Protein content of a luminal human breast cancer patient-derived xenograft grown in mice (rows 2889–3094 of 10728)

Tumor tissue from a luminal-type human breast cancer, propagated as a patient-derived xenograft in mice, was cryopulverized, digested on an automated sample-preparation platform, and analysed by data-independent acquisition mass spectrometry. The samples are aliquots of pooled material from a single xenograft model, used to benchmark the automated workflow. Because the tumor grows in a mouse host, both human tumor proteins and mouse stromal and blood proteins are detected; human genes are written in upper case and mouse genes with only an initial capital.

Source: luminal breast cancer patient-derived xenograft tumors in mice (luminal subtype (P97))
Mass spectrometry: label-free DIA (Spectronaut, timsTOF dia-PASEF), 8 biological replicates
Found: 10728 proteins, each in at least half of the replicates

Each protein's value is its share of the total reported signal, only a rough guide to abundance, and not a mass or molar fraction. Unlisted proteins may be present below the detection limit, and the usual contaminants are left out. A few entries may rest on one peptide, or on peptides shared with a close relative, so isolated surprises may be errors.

Rpl7 Large ribosomal subunit protein uL30 [P14148] from Mus musculus: 39 ppm
UBQLN4 Ubiquilin-4 [Q9NRR5] from Homo sapiens: 39 ppm
DDX49 Probable ATP-dependent RNA helicase DDX49 [Q9Y6V7] from Homo sapiens: 39 ppm
ENPP4 Bis(5'-adenosyl)-triphosphatase ENPP4 [Q9Y6X5] from Homo sapiens: 39 ppm
DLGAP4 Disks large-associated protein 4 [Q9Y2H0] from Homo sapiens: 39 ppm
SNX17 Sorting nexin-17 [Q15036] from Homo sapiens: 39 ppm
Ugdh UDP-glucose 6-dehydrogenase [O70475] from Mus musculus: 39 ppm
Kpna2 Importin subunit alpha-1 [P52293] from Mus musculus: 39 ppm
VTCN1 V-set domain-containing T-cell activation inhibitor 1 [Q7Z7D3] from Homo sapiens: 39 ppm
AHCTF1 Protein ELYS [Q8WYP5] from Homo sapiens: 39 ppm
COPS6 COP9 signalosome complex subunit 6 [Q7L5N1] from Homo sapiens: 39 ppm
Ftsj3 pre-rRNA 2'-O-ribose RNA methyltransferase FTSJ3 [Q9DBE9] from Mus musculus: 39 ppm
GLMN Glomulin [Q92990] from Homo sapiens: 39 ppm
NCAPD2 Condensin complex subunit 1 [Q15021] from Homo sapiens: 39 ppm
Fah Fumarylacetoacetase [P35505] from Mus musculus: 39 ppm
PHYHD1 Phytanoyl-CoA dioxygenase domain-containing protein 1 [Q5SRE7] from Homo sapiens: 38 ppm
TSC22D1 TSC22 domain family protein 1 [Q15714] from Homo sapiens: 38 ppm
RECQL ATP-dependent DNA helicase Q1 [P46063] from Homo sapiens: 38 ppm
INTS3 Integrator complex subunit 3 [Q68E01] from Homo sapiens: 38 ppm
OGFR Opioid growth factor receptor [Q9NZT2] from Homo sapiens: 38 ppm
RPL7L1 Ribosomal protein uL30-like [Q6DKI1] from Homo sapiens: 38 ppm
ERBIN Erbin [Q96RT1] from Homo sapiens: 38 ppm
ITPR3 Inositol 1,4,5-trisphosphate-gated calcium channel ITPR3 [Q14573] from Homo sapiens: 38 ppm
STAT2 Signal transducer and activator of transcription 2 [P52630] from Homo sapiens: 38 ppm
SKIC3 Superkiller complex protein 3 [Q6PGP7] from Homo sapiens: 38 ppm
NUDT16 U8 snoRNA-decapping enzyme [Q96DE0] from Homo sapiens: 38 ppm
Immt MICOS complex subunit Mic60 [Q8CAQ8] from Mus musculus: 38 ppm
HSPA1L Heat shock 70 kDa protein 1-like [P34931] from Homo sapiens: 38 ppm
SORT1 Sortilin [Q99523] from Homo sapiens: 38 ppm
IFIH1 Interferon-induced helicase C domain-containing protein 1 [Q9BYX4] from Homo sapiens: 38 ppm
GALT Galactose-1-phosphate uridylyltransferase [P07902] from Homo sapiens: 38 ppm
NPLOC4 Nuclear protein localization protein 4 homolog [Q8TAT6] from Homo sapiens: 38 ppm
Rbms2 RNA-binding motif, single-stranded-interacting protein 2 [Q8VC70] from Mus musculus: 38 ppm
Eprs1 Bifunctional glutamate/proline--tRNA ligase [Q8CGC7] from Mus musculus: 38 ppm
AASDHPPT L-aminoadipate-semialdehyde dehydrogenase-phosphopantetheinyl transferase [Q9NRN7] from Homo sapiens: 38 ppm
Acaa2 3-ketoacyl-CoA thiolase, mitochondrial [Q8BWT1] from Mus musculus: 38 ppm
HLA-B HLA class I histocompatibility antigen, B alpha chain [P01889] from Homo sapiens: 38 ppm
Oxr1 Oxidation resistance protein 1 [Q4KMM3] from Mus musculus: 38 ppm
NUDT19 Acyl-coenzyme A diphosphatase NUDT19 [A8MXV4] from Homo sapiens: 38 ppm
EXOSC9 Exosome complex component RRP45 [Q06265] from Homo sapiens: 38 ppm
Txndc17 Thioredoxin domain-containing protein 17 [Q9CQM5] from Mus musculus: 38 ppm
EIF2D Eukaryotic translation initiation factor 2D [P41214] from Homo sapiens: 38 ppm
COQ8B Atypical kinase COQ8B, mitochondrial [Q96D53] from Homo sapiens: 38 ppm
PFKP ATP-dependent 6-phosphofructokinase, platelet type [Q01813] from Homo sapiens: 38 ppm
Q8C3W1 Uncharacterized protein C1orf198 homolog from Mus musculus: 38 ppm
Utp3 Something about silencing protein 10 [Q9JI13] from Mus musculus: 38 ppm
P4ha1 Prolyl 4-hydroxylase subunit alpha-1 [Q60715] from Mus musculus: 38 ppm
SCAMP2 Secretory carrier-associated membrane protein 2 [O15127] from Homo sapiens: 38 ppm
ARHGEF6 Rho guanine nucleotide exchange factor 6 [Q15052] from Homo sapiens: 38 ppm
Acaa1a 3-ketoacyl-CoA thiolase A, peroxisomal [Q921H8] from Mus musculus: 38 ppm
Mrrf Ribosome-recycling factor, mitochondrial [Q9D6S7] from Mus musculus: 38 ppm
PON2 Serum paraoxonase/arylesterase 2 [Q15165] from Homo sapiens: 38 ppm
FXN Frataxin, mitochondrial [Q16595] from Homo sapiens: 38 ppm
NSMAF Protein FAN [Q92636] from Homo sapiens: 38 ppm
Ctsa Lysosomal protective protein [P16675] from Mus musculus: 38 ppm
FBXO3 F-box only protein 3 [Q9UK99] from Homo sapiens: 38 ppm
Macf1 Microtubule-actin cross-linking factor 1, isoforms 1/2/3/4 [Q9QXZ0] from Mus musculus: 38 ppm
CHCHD6 MICOS complex subunit MIC25 [Q9BRQ6] from Homo sapiens: 38 ppm
Acy1 Aminoacylase-1 [Q99JW2] from Mus musculus: 38 ppm
KGD4 Alpha-ketoglutarate dehydrogenase component 4 [P82909] from Homo sapiens: 38 ppm
SACM1L Phosphatidylinositol-3-phosphatase SAC1 [Q9NTJ5] from Homo sapiens: 38 ppm
Ecm1 Extracellular matrix protein 1 [Q61508] from Mus musculus: 38 ppm
Sgta Small glutamine-rich tetratricopeptide repeat-containing protein alpha [Q8BJU0] from Mus musculus: 38 ppm
Csrp2 Cysteine and glycine-rich protein 2 [P97314] from Mus musculus: 38 ppm
SCAF4 SR-related and CTD-associated factor 4 [O95104] from Homo sapiens: 38 ppm
BCR Breakpoint cluster region protein [P11274] from Homo sapiens: 37 ppm
GOLPH3L Golgi phosphoprotein 3-like [Q9H4A5] from Homo sapiens: 37 ppm
ATL2 Atlastin-2 [Q8NHH9] from Homo sapiens: 37 ppm
Cox6a1 Cytochrome c oxidase subunit 6A1, mitochondrial [P43024] from Mus musculus: 37 ppm
Cd44 CD44 antigen [P15379] from Mus musculus: 37 ppm
ERAP1 Endoplasmic reticulum aminopeptidase 1 [Q9NZ08] from Homo sapiens: 37 ppm
DIP2A Disco-interacting protein 2 homolog A [Q14689] from Homo sapiens: 37 ppm
NCLN BOS complex subunit NCLN [Q969V3] from Homo sapiens: 37 ppm
Pvalb Parvalbumin alpha [P32848] from Mus musculus: 37 ppm
RPGRIP1L Protein fantom [Q68CZ1] from Homo sapiens: 37 ppm
CUL4B Cullin-4B [Q13620] from Homo sapiens: 37 ppm
USP4 Ubiquitin carboxyl-terminal hydrolase 4 [Q13107] from Homo sapiens: 37 ppm
CEBPZ CCAAT/enhancer-binding protein zeta [Q03701] from Homo sapiens: 37 ppm
OTUD7B OTU domain-containing protein 7B [Q6GQQ9] from Homo sapiens: 37 ppm
MSTO1 Protein misato homolog 1 [Q9BUK6] from Homo sapiens: 37 ppm
NUP37 Nucleoporin Nup37 [Q8NFH4] from Homo sapiens: 37 ppm
SDR16C5 Epidermal retinol dehydrogenase 2 [Q8N3Y7] from Homo sapiens: 37 ppm
DOHH Deoxyhypusine hydroxylase [Q9BU89] from Homo sapiens: 37 ppm
PREB Guanine nucleotide-exchange factor SEC12 [Q9HCU5] from Homo sapiens: 37 ppm
Atxn10 Ataxin-10 [P28658] from Mus musculus: 37 ppm
SULT1A1 Sulfotransferase 1A1 [P50225] from Homo sapiens: 37 ppm
SLC2A1 Solute carrier family 2, facilitated glucose transporter member 1 [P11166] from Homo sapiens: 37 ppm
REL Proto-oncogene c-Rel [Q04864] from Homo sapiens: 37 ppm
ZNG1B Zinc-regulated GTPase metalloprotein activator 1B [Q8IUF1] from Homo sapiens: 37 ppm
TMEM165 Putative divalent cation/proton antiporter TMEM165 [Q9HC07] from Homo sapiens: 37 ppm
LRRC57 Leucine-rich repeat-containing protein 57 [Q8N9N7] from Homo sapiens: 37 ppm
ERC1 ELKS/Rab6-interacting/CAST family member 1 [Q8IUD2] from Homo sapiens: 37 ppm
Lmnb1 Lamin-B1 [P14733] from Mus musculus: 37 ppm
SEH1L Nucleoporin SEH1 [Q96EE3] from Homo sapiens: 37 ppm
Rpl5 Large ribosomal subunit protein uL18 [P47962] from Mus musculus: 37 ppm
SEPHS2 Selenide, water dikinase 2 [Q99611] from Homo sapiens: 37 ppm
CCDC93 Coiled-coil domain-containing protein 93 [Q567U6] from Homo sapiens: 37 ppm
POLG2 DNA polymerase subunit gamma-2 [Q9UHN1] from Homo sapiens: 37 ppm
HOXD8 Homeobox protein Hox-D8 [P13378] from Homo sapiens: 37 ppm
Dhx29 ATP-dependent RNA helicase DHX29 [Q6PGC1] from Mus musculus: 37 ppm
SOS1 Son of sevenless homolog 1 [Q07889] from Homo sapiens: 37 ppm
QNG1 Queuosine 5'-phosphate N-glycosylase/hydrolase [Q5T6V5] from Homo sapiens: 37 ppm
NIBAN1 Protein Niban 1 [Q9BZQ8] from Homo sapiens: 37 ppm
PAAF1 Proteasomal ATPase-associated factor 1 [Q9BRP4] from Homo sapiens: 37 ppm
ESYT2 Extended synaptotagmin-2 [A0FGR8] from Homo sapiens: 37 ppm
AFG2B ATPase family gene 2 protein homolog B [Q9BVQ7] from Homo sapiens: 37 ppm
ALG5 Dolichyl-phosphate beta-glucosyltransferase [Q9Y673] from Homo sapiens: 37 ppm
RNF14 E3 ubiquitin-protein ligase RNF14 [Q9UBS8] from Homo sapiens: 37 ppm
TM9SF2 Transmembrane 9 superfamily member 2 [Q99805] from Homo sapiens: 37 ppm
GOLGB1 Golgin subfamily B member 1 [Q14789] from Homo sapiens: 37 ppm
TBL3 Transducin beta-like protein 3 [Q12788] from Homo sapiens: 37 ppm
NUCKS1 Nuclear ubiquitous casein and cyclin-dependent kinase substrate 1 [Q9H1E3] from Homo sapiens: 37 ppm
Rbm15 RNA-binding protein 15 [Q0VBL3] from Mus musculus: 37 ppm
WASHC4 WASH complex subunit 4 [Q2M389] from Homo sapiens: 37 ppm
GOPC Golgi-associated PDZ and coiled-coil motif-containing protein [Q9HD26] from Homo sapiens: 37 ppm
NUP210 Nuclear pore membrane glycoprotein 210 [Q8TEM1] from Homo sapiens: 37 ppm
COPS7A COP9 signalosome complex subunit 7a [Q9UBW8] from Homo sapiens: 37 ppm
Cuta Protein CutA [Q9CQ89] from Mus musculus: 37 ppm
SAMM50 Sorting and assembly machinery component 50 homolog [Q9Y512] from Homo sapiens: 37 ppm
GNA11 Guanine nucleotide-binding protein subunit alpha-11 [P29992] from Homo sapiens: 37 ppm
MAVS Mitochondrial antiviral-signaling protein [Q7Z434] from Homo sapiens: 37 ppm
BYSL Bystin [Q13895] from Homo sapiens: 37 ppm
Apex1 DNA repair nuclease/redox regulator APEX1 [P28352] from Mus musculus: 37 ppm
Nfkb2 Nuclear factor NF-kappa-B p100 subunit [Q9WTK5] from Mus musculus: 37 ppm
NUBP1 Cytosolic Fe-S cluster assembly factor NUBP1 [P53384] from Homo sapiens: 37 ppm
SLC4A1AP Kanadaptin [Q9BWU0] from Homo sapiens: 37 ppm
Ganab Neutral alpha-glucosidase AB [Q8BHN3] from Mus musculus: 37 ppm
BRCC3 Lys-63-specific deubiquitinase BRCC36 [P46736] from Homo sapiens: 37 ppm
COMMD3 COMM domain-containing protein 3 [Q9UBI1] from Homo sapiens: 36 ppm
Prdx3 Thioredoxin-dependent peroxide reductase, mitochondrial [P20108] from Mus musculus: 36 ppm
ZPR1 Zinc finger protein ZPR1 [O75312] from Homo sapiens: 36 ppm
CHMP4A Charged multivesicular body protein 4a [Q9BY43] from Homo sapiens: 36 ppm
Ppa1 Inorganic pyrophosphatase [Q9D819] from Mus musculus: 36 ppm
IRF2BP2 Interferon regulatory factor 2-binding protein 2 [Q7Z5L9] from Homo sapiens: 36 ppm
PUS7 Pseudouridylate synthase 7 homolog [Q96PZ0] from Homo sapiens: 36 ppm
Ifi204 Interferon-activable protein 204 [P0DOV2] from Mus musculus: 36 ppm
CHEK2 Serine/threonine-protein kinase Chk2 [O96017] from Homo sapiens: 36 ppm
IAH1 Isoamyl acetate-hydrolyzing esterase 1 homolog [Q2TAA2] from Homo sapiens: 36 ppm
RRP7A Ribosomal RNA-processing protein 7 homolog A [Q9Y3A4] from Homo sapiens: 36 ppm
MYO1D Unconventional myosin-Id [O94832] from Homo sapiens: 36 ppm
ANP32E Acidic leucine-rich nuclear phosphoprotein 32 family member E [Q9BTT0] from Homo sapiens: 36 ppm
PDLIM4 PDZ and LIM domain protein 4 [P50479] from Homo sapiens: 36 ppm
RDH13 Retinol dehydrogenase 13 [Q8NBN7] from Homo sapiens: 36 ppm
RRP1 Ribosomal RNA processing protein 1 homolog A [P56182] from Homo sapiens: 36 ppm
MRPS21 Small ribosomal subunit protein bS21m [P82921] from Homo sapiens: 36 ppm
HNMT Histamine N-methyltransferase [P50135] from Homo sapiens: 36 ppm
FYTTD1 UAP56-interacting factor [Q96QD9] from Homo sapiens: 36 ppm
ELP3 Elongator complex protein 3 [Q9H9T3] from Homo sapiens: 36 ppm
P4HA2 Prolyl 4-hydroxylase subunit alpha-2 [O15460] from Homo sapiens: 36 ppm
Iqch IQ domain-containing protein H [Q9D2K4] from Mus musculus: 36 ppm
UQCC2 Ubiquinol-cytochrome c reductase complex assembly factor 2 [Q9BRT2] from Homo sapiens: 36 ppm
TRIT1 tRNA dimethylallyltransferase [Q9H3H1] from Homo sapiens: 36 ppm
PITPNB Phosphatidylinositol transfer protein beta isoform [P48739] from Homo sapiens: 36 ppm
PNPO Pyridoxine-5'-phosphate oxidase [Q9NVS9] from Homo sapiens: 36 ppm
COA4 Cytochrome c oxidase assembly factor 4 homolog, mitochondrial [Q9NYJ1] from Homo sapiens: 36 ppm
EXOC3 Exocyst complex component 3 [O60645] from Homo sapiens: 36 ppm
PGM2L1 Glucose 1,6-bisphosphate synthase [Q6PCE3] from Homo sapiens: 36 ppm
RNF213 E3 ubiquitin-protein ligase RNF213 [Q63HN8] from Homo sapiens: 36 ppm
TMED3 Transmembrane emp24 domain-containing protein 3 [Q9Y3Q3] from Homo sapiens: 36 ppm
SMIM20 Small integral membrane protein 20 [Q8N5G0] from Homo sapiens: 36 ppm
UBE4B Ubiquitin conjugation factor E4 B [O95155] from Homo sapiens: 36 ppm
PTDSS1 Phosphatidylserine synthase 1 [P48651] from Homo sapiens: 36 ppm
Ptpn6 Tyrosine-protein phosphatase non-receptor type 6 [P29351] from Mus musculus: 36 ppm
COMMD2 COMM domain-containing protein 2 [Q86X83] from Homo sapiens: 36 ppm
FDFT1 Squalene synthase [P37268] from Homo sapiens: 36 ppm
ATPAF1 ATP synthase mitochondrial F1 complex assembly factor 1 [Q5TC12] from Homo sapiens: 36 ppm
THUMPD3 tRNA (guanine(6)-N(2))-methyltransferase THUMP3 [Q9BV44] from Homo sapiens: 36 ppm
HBD Hemoglobin subunit delta [P02042] from Homo sapiens: 36 ppm
Ambp Protein AMBP [Q07456] from Mus musculus: 36 ppm
VPS39 Vam6/Vps39-like protein [Q96JC1] from Homo sapiens: 36 ppm
MEAK7 MTOR-associated protein MEAK7 [Q6P9B6] from Homo sapiens: 36 ppm
TPMT Thiopurine S-methyltransferase [P51580] from Homo sapiens: 36 ppm
Niban2 Protein Niban 2 [Q8R1F1] from Mus musculus: 36 ppm
DNAJC10 DnaJ homolog subfamily C member 10 [Q8IXB1] from Homo sapiens: 36 ppm
COMMD7 COMM domain-containing protein 7 [Q86VX2] from Homo sapiens: 36 ppm
Zfr Zinc finger RNA-binding protein [O88532] from Mus musculus: 36 ppm
CHTOP Chromatin target of PRMT1 protein [Q9Y3Y2] from Homo sapiens: 36 ppm
MPP7 MAGUK p55 subfamily member 7 [Q5T2T1] from Homo sapiens: 36 ppm
FABP6 Gastrotropin [P51161] from Homo sapiens: 36 ppm
MTFR1 Mitochondrial fission regulator 1 [Q15390] from Homo sapiens: 36 ppm
DDX47 Probable ATP-dependent RNA helicase DDX47 [Q9H0S4] from Homo sapiens: 36 ppm
DNAJC3 DnaJ homolog subfamily C member 3 [Q13217] from Homo sapiens: 36 ppm
Plin3 Perilipin-3 [Q9DBG5] from Mus musculus: 35 ppm
COQ3 Ubiquinone biosynthesis O-methyltransferase, mitochondrial [Q9NZJ6] from Homo sapiens: 35 ppm
LIMCH1 LIM and calponin homology domains-containing protein 1 [Q9UPQ0] from Homo sapiens: 35 ppm
CTR9 RNA polymerase-associated protein CTR9 homolog [Q6PD62] from Homo sapiens: 35 ppm
COA3 Cytochrome c oxidase assembly factor 3 homolog, mitochondrial [Q9Y2R0] from Homo sapiens: 35 ppm
MYLK Myosin light chain kinase, smooth muscle [Q15746] from Homo sapiens: 35 ppm
NECAP2 Adaptin ear-binding coat-associated protein 2 [Q9NVZ3] from Homo sapiens: 35 ppm
TMLHE Trimethyllysine dioxygenase, mitochondrial [Q9NVH6] from Homo sapiens: 35 ppm
SWAP70 Switch-associated protein 70 [Q9UH65] from Homo sapiens: 35 ppm
PFDN4 Prefoldin subunit 4 [Q9NQP4] from Homo sapiens: 35 ppm
WRNIP1 ATPase WRNIP1 [Q96S55] from Homo sapiens: 35 ppm
TRAPPC4 Trafficking protein particle complex subunit 4 [Q9Y296] from Homo sapiens: 35 ppm
RBBP6 E3 ubiquitin-protein ligase RBBP6 [Q7Z6E9] from Homo sapiens: 35 ppm
Numa1 Nuclear mitotic apparatus protein 1 [E9Q7G0] from Mus musculus: 35 ppm
ELOVL1 Very long chain fatty acid elongase 1 [Q9BW60] from Homo sapiens: 35 ppm
SH3PXD2B SH3 and PX domain-containing protein 2B [A1X283] from Homo sapiens: 35 ppm
Serpine2 Glia-derived nexin [Q07235] from Mus musculus: 35 ppm
TIMM10B Mitochondrial import inner membrane translocase subunit Tim10 B [Q9Y5J6] from Homo sapiens: 35 ppm
LAMB2 Laminin subunit beta-2 [P55268] from Homo sapiens: 35 ppm
IFI27 Interferon alpha-inducible protein 27, mitochondrial [P40305] from Homo sapiens: 35 ppm
RNASEH2A Ribonuclease H2 subunit A [O75792] from Homo sapiens: 35 ppm
INTS11 Integrator complex subunit 11 [Q5TA45] from Homo sapiens: 35 ppm
FTH1 Ferritin heavy chain [P02794] from Homo sapiens: 35 ppm
SVIL Supervillin [O95425] from Homo sapiens: 35 ppm